**Mus musculus E3 ubiquitin-protein ligase TRIM47 (Trim47)**

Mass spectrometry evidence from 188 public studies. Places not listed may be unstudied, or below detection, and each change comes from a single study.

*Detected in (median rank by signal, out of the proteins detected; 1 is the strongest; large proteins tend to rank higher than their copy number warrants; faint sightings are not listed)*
  cardiac endothelial cells [no. 530 of 2100 (1 study)]
  thoracic aorta [no. 1100 of 7900 (1 study)]
  iKras PDAC cells [no. 1300 of 5100 (1 study)]
  lung adenocarcinoma cells [no. 1400 of 5500 (1 study)]
  cortical astrocytes [no. 1600 of 6500 (1 study)]
  liver endothelial cells [no. 1300 of 4100 (1 study)]
  E0771 cells [no. 1500 of 6000 (1 study)]
  NIH-3T3 cells [no. 1500 of 4900 (7 studies, 1100 to 2600)]
  peritoneal macrophages [no. 1700 of 6800 (1 study)]
  NCU10K cells [no. 1300 of 3600 (1 study)]
  NSC-34 cells [no. 1700 of 6300 (1 study)]
  nucleus pulposus [no. 1400 of 4300 (1 study)]
  glomerular endothelial cells [no. 1400 of 4000 (1 study)]
  pericytes [no. 1600 of 5000 (1 study)]
  soleus muscle [no. 1400 of 3900 (2 studies, 220 to 2600)]
  C2C12 cells [no. 1800 of 6100 (2 studies, 1200 to 2400)]
  MPC3 cells [no. 1100 of 2500 (1 study)]
  aorta [no. 1600 of 4400 (3 studies, 470 to 2200)]
  mast cells [no. 2000 of 6600 (1 study)]
  Pfa1 embryonic fibroblasts [no. 1300 of 2800 (1 study)]
  glomerulus [no. 2000 of 6100 (3 studies, 1700 to 2500)]
  skin fibroblasts [no. 1900 of 5400 (1 study)]
  N9 microglia [no. 2100 of 6300 (1 study)]
  mesangial cells [no. 1600 of 3500 (1 study)]
  cardiac outflow tract [no. 2100 of 6200 (1 study)]
  muscle satellite cells [no. 1400 of 2700 (1 study)]
  cultured microglia [no. 2300 of 7000 (1 study)]
  MH22a cells [no. 2200 of 6300 (1 study)]
  ML-1 cells [no. 2400 of 7000 (1 study)]
  kidney medullary cells [no. 1800 of 4200 (1 study)]
  fibroblasts [no. 2300 of 6400 (2 studies)]
  pancreatic cancer cells [no. 2400 of 7100 (1 study)]
  Neuro-2a cells [no. 2400 of 7200 (2 studies, 1900 to 3000)]
  bone marrow-derived macrophages [no. 2300 of 6200 (8 studies, middle half 2200 to 2700)]
  CLU177 cells [no. 1900 of 4100 (1 study)]
  glomeruli [no. 2900 of 9700 (1 study)]
  gonadal white adipocytes [no. 2600 of 7600 (1 study)]
  hepatoma cells [no. 2800 of 8600 (1 study)]
  embryonic fibroblasts [no. 2400 of 6400 (18 studies, middle half 2000 to 2700)]
  skeletal muscle [no. 2400 of 6500 (3 studies, 2100 to 3600)]
  diaphragm [no. 2400 of 6100 (1 study)]
  LM3 cells [no. 2300 of 5800 (1 study)]
  liver sinusoidal endothelial cells [no. 2500 of 6500 (1 study)]
  tenocytes [no. 2400 of 6200 (1 study)]
  podocytes [no. 2700 of 7400 (1 study)]
  lymph node fibroblastic reticular cells [no. 1700 of 2800 (1 study)]
  MEF cells [no. 2400 of 5100 (1 study)]
  superior mesenteric artery [no. 1600 of 2400 (1 study)]
  splenic red pulp macrophages [no. 2700 of 6400 (1 study)]
  mIMCD-3 cells [no. 2300 of 4700 (1 study)]
  aortic root [no. 1700 of 2400 (1 study)]
  LLC cells [no. 2500 of 5500 (1 study)]
  paw skin [no. 3100 of 6900 (2 studies, 2900 to 3300)]
  C2C12 myotubes [no. 2200 of 3600 (3 studies, 1600 to 3300)]
  liver-recruited macrophages [no. 2500 of 4600 (1 study)]
  epididymal white adipose tissue [no. 3000 of 6200 (3 studies, 2700 to 3900)]
  visceral adipose tissue [no. 3500 of 8700 (1 study)]
  J774A.1 cells [no. 3000 of 5900 (1 study)]
  peritoneal exudate cells [no. 2700 of 4700 (1 study)]
  bEnd.3 cells [no. 2900 of 5300 (2 studies, 2700 to 3000)]
  spleen [no. 3500 of 7800 (8 studies, middle half 3400 to 4400)]
  lung [no. 3200 of 6300 (9 studies, middle half 3000 to 3800)]
  microglia [no. 3300 of 6700 (6 studies, 1700 to 5000)]
  heart left ventricle [no. 2800 of 5000 (3 studies, 2800 to 3100)]
  jejunum [no. 3500 of 7600 (2 studies, 3000 to 4000)]
  heart [no. 2800 of 4900 (9 studies, middle half 2700 to 3700)]
  peritoneal mast cells [no. 2800 of 4700 (1 study)]
  reprogrammed hepatocytes [no. 2500 of 3800 (1 study)]
  AML12 cells [no. 2500 of 3700 (1 study)]
  preosteoclasts [no. 3100 of 5600 (1 study)]
  left atrium [no. 3000 of 5300 (2 studies, 2700 to 3300)]
  subcutaneous adipose tissue [no. 3900 of 8700 (1 study)]
  calvarial osteoblasts [no. 3000 of 4800 (1 study)]
  lung fibroblasts [no. 3600 of 7100 (1 study)]
  right atrium [no. 3200 of 5500 (2 studies, 2900 to 3500)]
  colon [no. 4200 of 8800 (3 studies, 3700 to 5000)]
  left ventricle [no. 3200 of 5100 (2 studies, 3000 to 3300)]
  kidney glomerulus [no. 4200 of 8800 (1 study)]
  right ventricle [no. 3200 of 5100 (1 study)]
  stomach [no. 4000 of 7700 (3 studies, 3100 to 4000)]
  testis [no. 4000 of 7800 (4 studies, 2000 to 5100)]
  BV-2 cells [no. 4100 of 8100 (1 study)]
  kidney [no. 3800 of 6700 (11 studies, middle half 3300 to 4000)]
  subcutaneous white adipose tissue [no. 3600 of 6100 (3 studies, 3200 to 4000)]
  brain endothelial cells [no. 3500 of 5500 (3 studies, 1300 to 3600)]
  sciatic nerve [no. 3900 of 6700 (2 studies, 3600 to 4300)]
  Hepa 1-6 cells [no. 3800 of 6100 (2 studies, 3000 to 4500)]
  forebrain [no. 4200 of 7600 (1 study)]
  intestine [no. 4300 of 8000 (1 study)]
  immortalized bone marrow-derived macrophages [no. 3600 of 5600 (2 studies, 3400 to 3900)]
  brown adipose tissue [no. 4000 of 6600 (2 studies, 3600 to 4300)]
  large intestine [no. 4200 of 7300 (1 study)]
  ileum [no. 3900 of 6100 (1 study)]
  proximal colon [no. 3800 of 5900 (1 study)]
  muscle stem cells [no. 3900 of 5900 (2 studies, 3100 to 4800)]
  pancreas [no. 4600 of 7900 (1 study)]
  lung tumor [no. 3800 of 5500 (1 study)]
  ovary [no. 4300 of 6900 (2 studies, 4100 to 4500)]
  gonadal adipose tissue [no. 4200 of 6400 (1 study)]
  distal colon [no. 4000 of 6000 (1 study)]
  kidney tubules [no. 4300 of 6600 (1 study)]
  embryonic stem cells [no. 4300 of 6400 (1 study)]
  small intestine [no. 4700 of 6900 (1 study)]
  liver [no. 5100 of 7800 (9 studies, middle half 5000 to 5900)]
  thymus [no. 5500 of 8000 (1 study)]
  brain [no. 6200 of 9200 (2 studies, 5200 to 7200)]

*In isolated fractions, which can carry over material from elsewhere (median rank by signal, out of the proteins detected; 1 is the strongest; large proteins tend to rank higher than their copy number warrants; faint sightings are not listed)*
  67NR cells, extracellular vesicles [no. 100 of 510 (1 study)]
  embryonic fibroblasts, membranes [no. 380 of 3700 (1 study)]
  embryonic fibroblasts, cytoplasm [no. 420 of 2000 (1 study)]
  C2C12 cells, cytoplasm [no. 2100 of 6900 (1 study)]

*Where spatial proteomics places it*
  cytoplasm [liver]

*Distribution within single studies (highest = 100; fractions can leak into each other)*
  cultured microglia 100, microglia 46, BV-2 cells 27
  kidney 100, liver 38, brain 23
  paw skin 100, sciatic nerve 48, dorsal root ganglion 12
  fractions of 4T1 cells: small extracellular vesicles 100, large extracellular vesicles 24, blebbisomes 24, motile vesicles 14, down to 2800 g pellet 9

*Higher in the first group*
  high-fat diet vs normal chow diet — interscapular brown adipose tissue of mice — 1.8x (n=4)
  heterozygous Chchd10 mutant knock-in vs wild type — heart tissue of mice — 2.1x (n=4)
  AAV wild-type Rbm20 vs PBS, in wild-type mice — hearts of mice — 2.2x (n=4)
  Rbm20-R636Q homozygous (DCM) vs wild type, both given PBS — hearts of mice — 2.3x (n=4)
  Rbm20 P635L knock-in vs wild type — NP-40 soluble fraction of left ventricles of 14-17 week old mice — 1.6x (n=6)
  Rbm20 R636Q knock-in vs wild type — NP-40 soluble fraction of left ventricles of 14-17 week old mice — 1.6x (n=6)
  ischemia-reperfusion injury vs sham, both on methionine-deprived diet — kidney of male mice — 1.5x (n=3)
  liver-specific Uox knockout vs control — kidney of mice with hepatocyte-specific Uox deletion and control mice — 1.5x (n=6)
  ethanol vs untreated, in wild-type cells — mouse kidney medullary (KM) cells — 2.3x (n=3)
  high-fat diet, L-NAME and chronic hypoxia vs standard chow diet — left ventricle of adult mice — 2x (n=5)
  CDAHFD vs regular chow — liver of mice — 1.5x (n=6)
  hepatocyte Tsc1 knockout with RagA GTP vs wild type — livers of adult female mice after 24 h fasting — 1.9x (n=4)
  advanced NASH (fibrotic) vs normal — liver of mice — 3x (n=8)
  Ndufs4 knockout vs non-targeting control — allograft tumors of mouse melanoma cells grown in C57BL/6 mice — 2.2x (n=4)
  tirapazamine-resistant subline (kept in 5 µM tirapazamine) vs parental line — mouse MH22a hepatoma cells — 1.6x (n=3)
  cerulein-induced acute pancreatitis vs sham — pancreas of mice — 1.8x (n=6)
  high-fat diet, L-NAME and chronic hypoxia vs standard chow diet — right ventricle of adult mice — 2.1x (n=4)
  chronic hypoxia vs standard chow diet (normoxia) — right ventricle of adult mice — 2.3x (n=4)
  chronic hypoxia added to high-fat diet and L-NAME vs high-fat diet and L-NAME alone — right ventricle of adult mice — 1.9x (n=5)

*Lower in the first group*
  trametinib plus nintedanib (7 days) vs untreated — secreted proteins in concentrated culture supernatant of mouse 9091 pancreatic cancer cells — 1.7x (n=3)
  CYLD-deficient vs wild-type, day 3 of reprogramming — mouse embryonic fibroblasts and early iPSC colonies during reprogramming with Yamanaka factors — 2.2x (n=3)
  CYLD-deficient vs wild-type, day 4 of reprogramming — mouse embryonic fibroblasts and early iPSC colonies during reprogramming with Yamanaka factors — 2.5x (n=3)
  Kdm5b knockout pool vs wild type, both with LPS for 24 h — immortalized adult-derived mouse microglial (IMG) cells — 1.7x (n=3)
  Foxn1 overexpression vs GFP control, both in normoxia — cultured mouse keratinocytes co-cultured with dermal fibroblasts — 1.5x
  Slc6a6 (TauT) knockout vs wild type — Lin-negative leukemia stem cells sorted from spleens of leukemic mice — 2.2x (n=5)
  lanifibranor (30 mg/kg, 21 days) vs vehicle — liver of female Lal-/- (lysosomal acid lipase-deficient) mice — 1.8x (n=4)
  IL-4 vs untreated — cultured primary mouse mast cells — 1.7x (n=4)
  IgE and IL-4 vs untreated — cultured primary mouse mast cells — 1.8x (n=4)
  IgE and IL-33 vs untreated — cultured primary mouse mast cells — 1.5x (n=4)
  IL-4 and IL-33 vs untreated — cultured primary mouse mast cells — 2.4x (n=4)
  IgE, IL-4 and IL-33 vs untreated — cultured primary mouse mast cells — 2.7x (n=4)
  APP NL-G-F knock-in vs wild type, 12 months old — CD11b-positive microglia isolated from cerebrum of mice — 1.6x (n=3)
  valinomycin vs vehicle — mouse NIH-3T3 fibroblasts — 1.7x (n=3)
  valinomycin with oleic acid vs valinomycin alone — mouse NIH-3T3 fibroblasts — 1.9x (n=3)

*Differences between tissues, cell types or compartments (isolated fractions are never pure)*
  MoVes vs small EVs — extracellular vesicles from mouse 4T1 breast cancer cells — 6.5x lower (n=3)
  MoVes vs large EVs — extracellular vesicles from mouse 4T1 breast cancer cells — 2x lower (n=3)
  kidney vs brain — Mus musculus — 4.3x higher (n=2)
  kidney vs liver, ZT7 — Mus musculus nuclear extract — 2.6x higher (n=3)
  kidney vs liver, ZT10 — Mus musculus nuclear extract — 2.6x higher (n=3)
  left atrium vs left ventricle — heart tissue of mice — 1.5x higher (n=3)
  lung vs liver, ZT10 — Mus musculus nuclear extract — 2.6x higher (n=3)

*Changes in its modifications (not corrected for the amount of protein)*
  S393 phosphorylation (Q8C0E3): dexamethasone vs untreated, both insulin-stimulated — mouse 3T3-L1 adipocytes differentiated in culture — 2x higher (n=4)
  S393 phosphorylation (Q8C0E3): TNF vs untreated, both insulin-stimulated — mouse 3T3-L1 adipocytes differentiated in culture — 3x higher (n=4)
  S393 phosphorylation (Q8C0E3): dexamethasone vs untreated, both unstimulated — mouse 3T3-L1 adipocytes differentiated in culture — 1.8x higher (n=4)
  S393 phosphorylation (Q8C0E3): TNF vs untreated, both unstimulated — mouse 3T3-L1 adipocytes differentiated in culture — 2.2x higher (n=4)
  S393 phosphorylation (Q8C0E3): quizartinib (24 h) vs untreated — mouse Ba/F3 cells expressing FLT3-ITD with the insertion in the juxtamembrane domain — 2.8x higher (n=4)
  S393 phosphorylation (Q8C0E3): pilocarpine-induced status epilepticus vs mock treatment, both 24 h after, diazepam given to both — hippocampus of adult male C57BL/6N mice — 2.3x higher (n=4)
  S393 phosphorylation (Q8C0E3): 450 mOsm/l medium vs 350 mOsm/l control, both at 37 °C — quiescent primary lung fibroblasts from mice, grown to confluence in culture — 1.6x higher (n=2)
  S393 phosphorylation (Q8C0E3): 32 °C vs 37 °C, both in 350 mOsm/l medium — quiescent primary lung fibroblasts from mice, grown to confluence in culture — 1.8x higher (n=2)
  S591 phosphorylation (Q8C0E3): insulin (100 nM, 10 min) vs no insulin, in dexamethasone-treated cells — mouse 3T3-L1 adipocytes differentiated in culture — 1.7x higher (n=4)
  S591 phosphorylation (Q8C0E3): TNF vs untreated, both insulin-stimulated — mouse 3T3-L1 adipocytes differentiated in culture — 2.9x higher (n=4)
  S591 phosphorylation (Q8C0E3): antimycin A vs untreated, both insulin-stimulated — mouse 3T3-L1 adipocytes differentiated in culture — 1.6x lower (n=4)
  S591 phosphorylation (Q8C0E3): TNF vs untreated, both unstimulated — mouse 3T3-L1 adipocytes differentiated in culture — 2.4x higher (n=4)
  S591 phosphorylation (Q8C0E3): antimycin A vs untreated, both unstimulated — mouse 3T3-L1 adipocytes differentiated in culture — 1.9x lower (n=4)
  S591 phosphorylation (Q8C0E3): 4OHT induction of cRAF-ErT2 (2 h) vs non-induced, both with DMSO — Erk1-knockout, Erk2-null mouse embryonic stem cells expressing analogue-sensitive Erk2 Q103A and inducible cRAF-ErT2 — 2x higher (n=3)
  S591 phosphorylation (Q8C0E3): 32 °C vs 37 °C, both in 350 mOsm/l medium — quiescent primary lung fibroblasts from mice, grown to confluence in culture — 1.3x higher (n=2)
  S591 phosphorylation (Q8C0E3): BVD-523 vs no inhibitor, wild-type Erk1, day 3 — mouse NIH3T3 cell clones stably expressing human Erk1 — 3.2x lower (n=3)